Sus scrofa CSK, Tyrosine-protein kinase [F1SJ27]

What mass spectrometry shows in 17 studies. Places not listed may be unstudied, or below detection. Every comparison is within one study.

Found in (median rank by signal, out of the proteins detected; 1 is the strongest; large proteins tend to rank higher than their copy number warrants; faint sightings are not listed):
peripheral blood mononuclear cells | rank 240 of 2800 (1 study)
lung | rank 850 of 6100 (1 study)
lung | rank 1200 of 4600 (1 study)
artery | rank 870 of 2100 (1 study)
airway leukocytes | rank 950 of 2400 (1 study)
lung lower lobe | rank 1100 of 3200 (1 study)
lung upper lobe | rank 1100 of 2900 (1 study)
pancreatic ductal organoids | rank 2100 of 8300 (1 study)
proximal colon | rank 1500 of 3500 (1 study)
jejunum | rank 1500 of 3500 (1 study)
cecum | rank 1600 of 3500 (1 study)
endometrium | rank 2000 of 5100 (1 study)
liver | rank 2300 of 5600 (1 study)
caudate nucleus | rank 2200 of 5100 (1 study)
ileum | rank 1800 of 3300 (1 study)
duodenum | rank 1900 of 3500 (1 study)
cerebral cortex | rank 2100 of 4600 (1 study)
stomach fundus | rank 1500 of 2400 (1 study)
pancreas | rank 2700 of 6500 (2 studies, 2400 to 3100)
stomach pylorus | rank 2000 of 3000 (1 study)
left atrium | rank 3000 of 5200 (1 study)
anterior pituitary cells | rank 3300 of 6400 (1 study)
left ventricle | rank 3000 of 5000 (1 study)
right atrium | rank 3300 of 5200 (1 study)
longissimus dorsi muscle | rank 3300 of 5100 (1 study)
right ventricle | rank 3400 of 5000 (1 study)

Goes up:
skeletal muscle (tibialis cranialis) of 3.5-month-old pigs; Duchenne muscular dystrophy model (DMD exon 52 deletion) vs wild type: 1.9× (n=3)